**Phosphorylation changes in human stem cells one day into cerebral organoid differentiation (rows 1–291 of 583)**

Human pluripotent stem cells were induced to form cerebral organoids, and phosphorylation sites one day after the start of differentiation were compared with those at the start. Phosphopeptides were enriched from TMTpro-labelled digests and quantified site by site.

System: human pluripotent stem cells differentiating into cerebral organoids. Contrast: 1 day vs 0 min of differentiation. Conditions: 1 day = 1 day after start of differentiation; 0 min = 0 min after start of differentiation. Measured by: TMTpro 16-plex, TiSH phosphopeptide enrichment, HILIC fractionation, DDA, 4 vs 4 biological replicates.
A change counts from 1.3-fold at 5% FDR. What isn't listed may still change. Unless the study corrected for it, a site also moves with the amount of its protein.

Of 14475 phosphorylation sites tested, 275 were higher and 308 lower in “1 day” than in “0 min”.

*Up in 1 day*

| Gene | Residue | Accession | Fold change | Replicates agreeing |
| --- | --- | --- | --- | --- |
| SP8 | S415 | A0A087X0Q6 | 3.6x | 2/2 |
| NRG1 | S229 | F6RJN6 | 2.7x | 4/4 |
| DBX1 | S284 | A6NMT0 | 2.7x | 3/3 |
| RAX | S112 | Q9Y2V3 | 2.6x | 4/4 |
| TMEM132C | S1046 | Q8N3T6 | 2.5x | 4/4 |
| ZFHX4 | S2553 | Q86UP3 | 2.5x | 4/4 |
| NRG1 | S228 | F6RJN6 | 2.5x | 4/4 |
| SP8 | S426 | A0A087X0Q6 | 2.4x | 2/2 |
| TNRC18 | S263 | O15417 | 2.4x | 3/3 |
| GREB1L | S1095 | Q9C091 | 2.4x | 4/4 |
| CCNL1 | S445 | Q9UK58 | 2.3x | 2/2 |
| ADGRL3 | S1395 | Q9HAR2 | 2.3x | 3/3 |
| ZEB2 | S731 | O60315 | 2.3x | 4/4 |
| PTPN13 | S294 | Q12923 | 2.3x | 2/2 |
| BCORL1 | S1192 | Q5H9F3 | 2.2x | 4/4 |
| EPB41L1 | S564 | Q9H4G0 | 2.2x | 4/4 |
| ZFHX4 | S2724 | Q86UP3 | 2.2x | 3/3 |
| ZFHX4 | S2718 | Q86UP3 | 2.2x | 4/4 |
| GLI3 | S445 | P10071 | 2.1x | 4/4 |
| JCAD | S200 | Q9P266 | 2.1x | 3/3 |
| TMEM74 | S127 | Q96NL1 | 2.1x | 4/4 |
| DBX1 | S94 | A6NMT0 | 2.1x | 2/2 |
| ZEB2 | S1203 | O60315 | 2.1x | 2/2 |
| SDC2 | S188 | P34741 | 2x | 4/4 |
| ADGRL3 | S1419 | Q9HAR2 | 2x | 4/4 |
| GLI3 | S78 | P10071 | 2x | 2/2 |
| TLE4 | S321 | Q04727 | 2x | 4/4 |
| BCORL1 | S1476 | Q5H9F3 | 1.9x | 4/4 |
| PRKG1 | S273 | Q13976 | 1.9x | 2/2 |
| RAI1 | S1191 | Q7Z5J4 | 1.9x | 4/4 |
| NES | S325 | P48681 | 1.9x | 4/4 |
| SOX5 | T131 | P35711 | 1.9x | 4/4 |
| EPB41 | S664 | P11171 | 1.9x | 4/4 |
| EMC7 | S228 | Q9NPA0 | 1.9x | 2/2 |
| NAV3 | S275 | Q8IVL0 | 1.9x | 3/3 |
| GAB2 | S210 | Q9UQC2 | 1.9x | 4/4 |
| RAI1 | S1266 | Q7Z5J4 | 1.9x | 2/2 |
| CDYL | T128 | Q9Y232 | 1.9x | 4/4 |
| MEX3B | T273 | Q6ZN04 | 1.9x | 2/2 |
| ZEB2 | S647 | O60315 | 1.9x | 2/2 |
| EPB41 | S684 | P11171 | 1.9x | 4/4 |
| CDYL | S129 | Q9Y232 | 1.8x | 4/4 |
| ZNF521 | S1185 | Q96K83 | 1.8x | 4/4 |
| SALL4 | T817 | Q9UJQ4 | 1.8x | 2/2 |
| PITX3 | S39 | O75364 | 1.8x | 3/3 |
| SOX3 | S13 | P41225 | 1.8x | 2/2 |
| FHOD3 | S763 | Q2V2M9 | 1.8x | 4/4 |
| CABLES2 | S152 | Q9BTV7 | 1.8x | 4/4 |
| TLE4 | S222 | Q04727 | 1.8x | 3/3 |
| DST | S2545 | Q03001 | 1.8x | 3/3 |
| SOX5 | S382 | P35711 | 1.8x | 4/4 |
| VIM | S72 | P08670 | 1.8x | 3/3 |
| GLI3 | S664 | P10071 | 1.8x | 4/4 |
| ZNF521 | T551 | Q96K83 | 1.8x | 2/2 |
| DACH1 | T582 | Q9UI36 | 1.8x | 2/2 |
| TLE4 | T334 | Q04727 | 1.8x | 3/3 |
| EML1 | S147 | O00423 | 1.7x | 4/4 |
| ZNF521 | S605 | Q96K83 | 1.7x | 4/4 |
| PTPN13 | S969 | Q12923 | 1.7x | 4/4 |
| PTPN13 | S1359 | Q12923 | 1.7x | 3/3 |
| TRRAP | S2552 | Q9Y4A5 | 1.7x | 4/4 |
| MAP2 | S1634 | P11137 | 1.7x | 4/4 |
| RAI1 | T1136 | Q7Z5J4 | 1.7x | 4/4 |
| NAV1 | S695 | Q8NEY1 | 1.7x | 4/4 |
| MAP2 | S1347 | P11137 | 1.7x | 4/4 |
| NCAM1 | T798 | P13591 | 1.7x | 4/4 |
| CDK14 | S112 | O94921 | 1.7x | 4/4 |
| EPB41L1 | S782 | Q9H4G0 | 1.7x | 2/2 |
| ZNF521 | S1187 | Q96K83 | 1.7x | 4/4 |
| PAK2 | S197 | Q13177 | 1.7x | 3/3 |
| PAM | S946 | P19021 | 1.6x | 4/4 |
| SOX5 | S370 | P35711 | 1.6x | 4/4 |
| ZBTB38 | S947 | Q8NAP3 | 1.6x | 3/3 |
| NRCAM | S1226 | Q92823 | 1.6x | 4/4 |
| LRP2 | S4616 | P98164 | 1.6x | 4/4 |
| EPB41L1 | S544 | Q9H4G0 | 1.6x | 4/4 |
| FLNC | S2233 | Q14315 | 1.6x | 4/4 |
| GLI2 | S970 | P10070 | 1.6x | 4/4 |
| PALLD | S641 | Q8WX93 | 1.6x | 4/4 |
| MAP2 | S1155 | P11137 | 1.6x | 4/4 |
| LRP2 | T4612 | P98164 | 1.6x | 4/4 |
| MAP2 | S833 | P11137 | 1.6x | 4/4 |
| EPB41 | S709 | P11171 | 1.6x | 4/4 |
| EPB41L1 | S784 | Q9H4G0 | 1.6x | 4/4 |
| C16orf87 | S91 | Q6PH81 | 1.6x | 4/4 |
| EFS | S319 | O43281 | 1.6x | 4/4 |
| IRX1 | S298 | P78414 | 1.6x | 3/3 |
| DOCK1 | S1679 | Q14185 | 1.6x | 4/4 |
| NR6A1 | S191 | Q15406 | 1.6x | 4/4 |
| TLE4 | S273 | Q04727 | 1.6x | 3/3 |
| ZEB2 | S703 | O60315 | 1.6x | 2/2 |
| LMNB2 | S420 | Q03252 | 1.6x | 3/3 |
| ZNF516 | S852 | Q92618 | 1.6x | 2/2 |
| EPB41 | S14 | P11171 | 1.6x | 2/2 |
| ZNF516 | T930 | Q92618 | 1.6x | 3/3 |
| EPB41L1 | S650 | Q9H4G0 | 1.6x | 4/4 |
| CTDSPL2 | S28 | Q05D32 | 1.6x | 2/2 |
| ZNF385A | S162 | Q96PM9 | 1.6x | 2/2 |
| EPB41 | S92 | P11171 | 1.6x | 4/4 |
| RAB11FIP2 | S277 | Q7L804 | 1.6x | 4/4 |
| ZFP36L1 | S54 | Q07352 | 1.6x | 4/4 |
| IRX1 | S208 | P78414 | 1.6x | 2/2 |
| MAP2 | T1619 | P11137 | 1.6x | 4/4 |
| SYNE2 | S4108 | Q8WXH0 | 1.6x | 4/4 |
| TLE4 | S208 | Q04727 | 1.6x | 4/4 |
| ZNF521 | S546 | Q96K83 | 1.5x | 4/4 |
| TPBG | S418 | Q13641 | 1.5x | 4/4 |
| NAV1 | S579 | Q8NEY1 | 1.5x | 4/4 |
| EPHA7 | Y791 | Q15375 | 1.5x | 4/4 |
| SAFB | S443 | Q15424 | 1.5x | 3/3 |
| BCL9 | T115 | O00512 | 1.5x | 4/4 |
| LIMCH1 | S217 | Q9UPQ0 | 1.5x | 4/4 |
| NACAD | S1068 | O15069 | 1.5x | 4/4 |
| MAP1S | S871 | Q66K74 | 1.5x | 4/4 |
| MAP1S | S860 | Q66K74 | 1.5x | 4/4 |
| CTNND2 | S1072 | Q9UQB3 | 1.5x | 4/4 |
| PSD3 | S562 | Q9NYI0 | 1.5x | 2/2 |
| VIM | S459 | P08670 | 1.5x | 3/3 |
| MAP1B | S2280 | P46821 | 1.5x | 3/3 |
| PTPN13 | S926 | Q12923 | 1.5x | 4/4 |
| FAM171A1 | S855 | Q5VUB5 | 1.5x | 3/3 |
| MAP1A | S1326 | P78559 | 1.5x | 4/4 |
| SOX5 | S439 | P35711 | 1.5x | 4/4 |
| MAP2 | S1353 | P11137 | 1.5x | 4/4 |
| CDK16 | S119 | Q00536 | 1.5x | 4/4 |
| EPB41L1 | S541 | Q9H4G0 | 1.5x | 4/4 |
| SH3KBP1 | S230 | Q96B97 | 1.5x | 4/4 |
| LIMCH1 | S231 | Q9UPQ0 | 1.5x | 4/4 |
| NSD2 | S121 | O96028 | 1.5x | 4/4 |
| AFDN | S1799 | P55196 | 1.5x | 4/4 |
| BCORL1 | S599 | Q5H9F3 | 1.5x | 3/3 |
| VIM | S42 | P08670 | 1.5x | 4/4 |
| KDM5A | S225 | P29375 | 1.5x | 4/4 |
| PPFIA1 | T572 | Q13136 | 1.5x | 4/4 |
| CCDC177 | S209 | Q9NQR7 | 1.5x | 4/4 |
| CDK16 | S153 | Q00536 | 1.5x | 4/4 |
| CLASP1 | S588 | Q7Z460 | 1.5x | 4/4 |
| CTNNA2 | S939 | P26232 | 1.5x | 3/3 |
| AMOTL2 | S759 | Q9Y2J4 | 1.5x | 3/3 |
| CHD7 | S1874 | Q9P2D1 | 1.5x | 4/4 |
| OSBPL11 | S189 | Q9BXB4 | 1.5x | 4/4 |
| EFS | S298 | O43281 | 1.5x | 4/4 |
| CCDC177 | S424 | Q9NQR7 | 1.5x | 4/4 |
| DLG5 | S1666 | Q8TDM6 | 1.5x | 3/3 |
| TNKS1BP1 | S1545 | Q9C0C2 | 1.5x | 4/4 |

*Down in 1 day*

| Gene | Residue | Protein id | Fold change | Replicates agreeing |
| --- | --- | --- | --- | --- |
| GFPT1 | T262 | Q06210 | 3.2x | 2/2 |
| BNC2 | T381 | Q6ZN30 | 2.8x | 2/2 |
| ADRA2A | S346 | P08913 | 2.7x | 4/4 |
| POU5F1 | S236 | Q01860 | 2.6x | 4/4 |
| MARK1 | T215 | Q9P0L2 | 2.4x | 2/2 |
| THRAP3 | S150 | Q9Y2W1 | 2.3x | 2/2 |
| GTF2I | S210 | P78347 | 2.3x | 2/2 |
| COBL | S815 | O75128 | 2.3x | 4/4 |
| RNPS1 | S67 | Q15287 | 2.3x | 2/2 |
| VGF | S420 | O15240 | 2.2x | 4/4 |
| SRRM2 | S1709 | Q9UQ35 | 2.2x | 2/2 |
| APP | S441 | P05067 | 2.2x | 3/3 |
| L1TD1 | Y513 | Q5T7N2 | 2.1x | 2/2 |
| PPL | S14 | O60437 | 2x | 2/2 |
| DNMT3B | S113 | Q9UBC3 | 2x | 4/4 |
| CSDE1 | S516 | O75534 | 2x | 4/4 |
| SRRM2 | S1713 | Q9UQ35 | 2x | 4/4 |
| HMX3 | S180 | A6NHT5 | 2x | 2/2 |
| CHGA | S333 | P10645 | 2x | 4/4 |
| NMRK2 | S201 | Q9NPI5 | 1.9x | 2/2 |
| SRRM2 | S1712 | Q9UQ35 | 1.9x | 4/4 |
| FAM83F | S479 | Q8NEG4 | 1.9x | 2/2 |
| COBL | S235 | O75128 | 1.9x | 3/3 |
| SEMA4A | S738 | Q9H3S1 | 1.9x | 3/3 |
| L1TD1 | S518 | Q5T7N2 | 1.9x | 4/4 |
| ERBB3 | S686 | P21860 | 1.9x | 4/4 |
| BCL11A | S86 | Q9H165 | 1.9x | 4/4 |
| PRPF40A | S885 | O75400 | 1.9x | 4/4 |
| BCL11A | S88 | Q9H165 | 1.9x | 3/3 |
| GOLGA4 | S78 | Q13439 | 1.8x | 2/2 |
| TNRC6A | T1340 | Q8NDV7 | 1.8x | 3/3 |
| SRRM2 | S200 | Q9UQ35 | 1.8x | 3/3 |
| SQSTM1 | T269 | Q13501 | 1.8x | 4/4 |
| NCL | T405 | P19338 | 1.8x | 3/3 |
| VASH2 | S332 | Q86V25 | 1.8x | 4/4 |
| ERVK-8 | S182 | P62685 | 1.8x | 2/2 |
| BNC2 | T519 | Q6ZN30 | 1.8x | 3/3 |
| LECT1 | S11 | E9PKI9 | 1.8x | 4/4 |
| STMN3 | S68 | Q9NZ72 | 1.8x | 2/2 |
| TC2N | S168 | Q8N9U0 | 1.8x | 4/4 |
| CARD11 | S512 | Q9BXL7 | 1.8x | 4/4 |
| CSDE1 | S514 | O75534 | 1.8x | 4/4 |
| DIDO1 | S2238 | Q9BTC0 | 1.8x | 2/2 |
| COBL | S347 | O75128 | 1.8x | 4/4 |
| LZTS1 | S233 | Q9Y250 | 1.8x | 4/4 |
| SQSTM1 | S272 | Q13501 | 1.8x | 4/4 |
| SEMA6D | S734 | Q8NFY4 | 1.8x | 4/4 |
| STK10 | T952 | O94804 | 1.7x | 3/3 |
| PPIG | S630 | Q13427 | 1.7x | 2/2 |
| PDZRN3 | S848 | Q9UPQ7 | 1.7x | 4/4 |
| CRYBG1 | S157 | Q9Y4K1 | 1.7x | 4/4 |
| PKP3 | S95 | Q9Y446 | 1.7x | 3/3 |
| SF3A3 | S295 | Q12874 | 1.7x | 4/4 |
| ERBB2 | S1174 | P04626 | 1.7x | 4/4 |
| LMO7 | S926 | Q8WWI1 | 1.7x | 4/4 |
| L1TD1 | S561 | Q5T7N2 | 1.7x | 4/4 |
| TRPC6 | S815 | Q9Y210 | 1.7x | 2/2 |
| SNPH | S49 | O15079 | 1.7x | 4/4 |
| DNMT3B | S110 | Q9UBC3 | 1.7x | 4/4 |
| TNFRSF8 | S444 | P28908 | 1.7x | 2/2 |
| H2AX | S122 | P16104 | 1.7x | 4/4 |
| FOXO1 | S287 | Q12778 | 1.7x | 4/4 |
| GRHL2 | S2 | Q6ISB3 | 1.7x | 3/3 |
| H2AC21 | S123 | Q8IUE6 | 1.7x | 3/3 |
| LAD1 | S355 | O00515 | 1.7x | 3/3 |
| FOXO1 | S256 | Q12778 | 1.7x | 4/4 |
| DDX46 | S106 | Q7L014 | 1.7x | 4/4 |
| GTF2E2 | T19 | P29084 | 1.7x | 2/2 |
| MKI67 | S1376 | P46013 | 1.7x | 2/2 |
| DNMT3B | S100 | Q9UBC3 | 1.7x | 4/4 |
| DCLK1 | S337 | O15075 | 1.6x | 4/4 |
| HMOX1 | S229 | P09601 | 1.6x | 3/3 |
| L1TD1 | S565 | Q5T7N2 | 1.6x | 4/4 |
| CLK2 | S58 | P49760 | 1.6x | 3/3 |
| DNMT3B | S320 | Q9UBC3 | 1.6x | 3/3 |
| CRYBG1 | S140 | Q9Y4K1 | 1.6x | 3/3 |
| LMO7 | S1423 | Q8WWI1 | 1.6x | 3/3 |
| PPP1R13B | S566 | Q96KQ4 | 1.6x | 4/4 |
| SON | S2013 | P18583 | 1.6x | 2/2 |
| DPYSL2 | T13 | Q16555 | 1.6x | 4/4 |
| HECTD1 | S1571 | Q9ULT8 | 1.6x | 4/4 |
| KRT8 | S43 | P05787 | 1.6x | 4/4 |
| CHGA | S322 | P10645 | 1.6x | 4/4 |
| ACIN1 | S1331 | Q9UKV3 | 1.6x | 3/3 |
| WDR44 | S561 | Q5JSH3 | 1.6x | 4/4 |
| USP39 | S97 | Q53GS9 | 1.6x | 3/3 |
| FTH1 | S183 | P02794 | 1.6x | 3/3 |
| DBI | S2 | P07108 | 1.6x | 4/4 |
| GNAS | S98 | H0Y7Z6 | 1.6x | 4/4 |
| TRA2A | S38 | Q13595 | 1.6x | 2/2 |
| SYN3 | S455 | O14994 | 1.6x | 4/4 |
| SLC30A3 | S27 | Q99726 | 1.6x | 3/3 |
| PRAG1 | S729 | Q86YV5 | 1.6x | 4/4 |
| H2AX | T121 | P16104 | 1.6x | 3/3 |
| FOXO1 | S329 | Q12778 | 1.6x | 4/4 |
| C6orf132 | T671 | Q5T0Z8 | 1.6x | 2/2 |
| L1TD1 | S496 | Q5T7N2 | 1.6x | 4/4 |
| S100A11 | S6 | P31949 | 1.6x | 4/4 |
| SEMA6A | T724 | Q9H2E6 | 1.6x | 4/4 |
| SON | S1952 | P18583 | 1.6x | 4/4 |
| GALNT7 | S103 | Q86SF2 | 1.6x | 4/4 |
| CTR9 | S941 | Q6PD62 | 1.6x | 3/3 |
| BICD1 | S593 | Q96G01 | 1.6x | 4/4 |
| C6orf132 | S373 | Q5T0Z8 | 1.6x | 4/4 |
| SYN3 | S447 | O14994 | 1.6x | 4/4 |
| PCYT1A | S323 | P49585 | 1.6x | 4/4 |
| JARID2 | S331 | Q92833 | 1.6x | 4/4 |
| TOM1 | S359 | O60784 | 1.6x | 3/3 |
| FGFR3 | S408 | P22607 | 1.6x | 4/4 |
| DNMT3B | T96 | Q9UBC3 | 1.6x | 3/3 |
| PCDH7 | S679 | H0YAH0 | 1.5x | 4/4 |
| CRYBG1 | S540 | Q9Y4K1 | 1.5x | 4/4 |
| SRRM2 | S182 | Q9UQ35 | 1.5x | 4/4 |
| LMO7 | T1048 | Q8WWI1 | 1.5x | 2/2 |
| DMXL1 | S924 | Q9Y485 | 1.5x | 3/3 |
| GPRC5B | S362 | Q9NZH0 | 1.5x | 4/4 |
| HNRNPF | S187 | P52597 | 1.5x | 4/4 |
| DNMT3B | S202 | Q9UBC3 | 1.5x | 3/3 |
| IRX2 | S203 | Q9BZI1 | 1.5x | 4/4 |
| CRYBG1 | S510 | Q9Y4K1 | 1.5x | 3/3 |
| BUB1 | S596 | O43683 | 1.5x | 4/4 |
| CRYBG1 | S483 | Q9Y4K1 | 1.5x | 4/4 |
| PRAG1 | T1227 | Q86YV5 | 1.5x | 3/3 |
| KRT8 | S37 | P05787 | 1.5x | 4/4 |
| ZRANB2 | S280 | O95218 | 1.5x | 4/4 |
| LMNA | S22 | P02545 | 1.5x | 4/4 |
| SRRM2 | S746 | Q9UQ35 | 1.5x | 4/4 |
| SEMA6A | S994 | Q9H2E6 | 1.5x | 4/4 |
| BUB1 | S655 | O43683 | 1.5x | 4/4 |
| MAN2A1 | S82 | Q16706 | 1.5x | 4/4 |
| BUB1 | S459 | O43683 | 1.5x | 4/4 |
| SRRM1 | S530 | Q8IYB3 | 1.5x | 4/4 |
| CDC6 | S54 | Q99741 | 1.5x | 4/4 |
| PPFIA3 | S1164 | O75145 | 1.5x | 4/4 |
| CRYBG1 | S511 | Q9Y4K1 | 1.5x | 4/4 |
| NCL | T583 | P19338 | 1.5x | 4/4 |
| L1TD1 | T575 | Q5T7N2 | 1.5x | 4/4 |
| SHANK2 | S301 | H7C1X5 | 1.5x | 4/4 |
| PRAG1 | S696 | Q86YV5 | 1.5x | 4/4 |
| PCDH7 | S664 | H0YAH0 | 1.5x | 3/3 |
| CGNL1 | S261 | Q0VF96 | 1.5x | 3/3 |
| ARHGEF16 | S191 | Q5VV41 | 1.5x | 4/4 |
| RFFL | S240 | Q8WZ73 | 1.5x | 4/4 |
| IRX2 | S186 | Q9BZI1 | 1.5x | 4/4 |
| GPRC5B | S354 | Q9NZH0 | 1.5x | 4/4 |
| POLR3G | S157 | O15318 | 1.5x | 4/4 |

Sites on forebrain and neural-tube transcription factors such as SP8, DBX1, RAX, GLI3 and ZEB2 increase, while a site on the pluripotency factor OCT4 (POU5F1 S236) and sites on L1TD1 and DNMT3B decrease. These site changes are not corrected for protein amount, so they may partly reflect changes in how much of each protein is present.